# Caenorhabditis elegans rpl-29 – 60S ribosomal protein L29

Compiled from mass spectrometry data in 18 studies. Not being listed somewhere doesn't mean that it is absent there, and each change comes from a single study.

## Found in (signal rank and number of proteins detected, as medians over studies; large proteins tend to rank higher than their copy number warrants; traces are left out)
whole body; rank 190 of 5100 (4 studies, 160 to 440)
gonad; rank 200 of 2500 (1 study)
whole organism; rank 420 of 4500 (5 studies, 150 to 1900)
whole animal; rank 520 of 5500 (2 studies, 340 to 700)
intestine; rank 360 of 2100 (1 study)
germline; rank 390 of 720 (1 study)
young adult; rank 1700 of 5200 (2 studies, 830 to 2500)
larva; rank 1600 of 3300 (1 study)

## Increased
adult day 5 vs adult day 1, in single whole adult Caenorhabditis elegans worms: quantified only in Day 5 (n=11)
added Sip1 vs no added chaperone, in soluble fraction of lysate from non-synchronized hsp-17 deletion Caenorhabditis elegans heated at 37 °C: 1.8-fold (n=4)
added Hsp16.2 vs no added chaperone, in insoluble fraction of lysate from non-synchronized hsp-17 deletion Caenorhabditis elegans heated at 37 °C: 4.5-fold (n=4)
added Sip1 vs no added chaperone, in insoluble fraction of lysate from non-synchronized hsp-17 deletion Caenorhabditis elegans heated at 37 °C: 1.8-fold (n=4)

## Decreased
day 15 vs day 1 of adulthood, wild type, in whole adult C. elegans worms: quantified only in WT day 1 (n=4)
metformin (100 mM) vs untreated, in wild-type worms, in whole wild-type Caenorhabditis elegans worms grown on E. coli: 1.6-fold (n=3)